== GMPS (GMP synthase [glutamine-hydrolyzing]) in Plasmodium falciparum ==

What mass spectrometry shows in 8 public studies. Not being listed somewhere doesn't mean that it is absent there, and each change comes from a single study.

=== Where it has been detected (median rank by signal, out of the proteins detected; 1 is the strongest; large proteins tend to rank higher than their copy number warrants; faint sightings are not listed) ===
  asexual blood stage (Plasmodium falciparum with Homo sapiens)	no. 300 of 5900 (1 study)
  cultured cells	no. 230 of 3500 (3 studies, 160 to 340)
  stage V gametocytes	no. 190 of 2300 (1 study)
  ookinetes	no. 260 of 1400 (1 study)
  gametocytes	no. 960 of 3300 (2 studies, 350 to 1600)

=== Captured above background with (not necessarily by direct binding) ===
  streptavidin pull-downs from Plasmodium falciparum PfPhIL1-BirA-GFP blood-stage parasites vs streptavidin pull-downs from Plasmodium falciparum 3D7 blood-stage parasites | PhIL1-BirA-GFP with biotin vs wild-type 3D7 with biotin | 3.2x (n=2)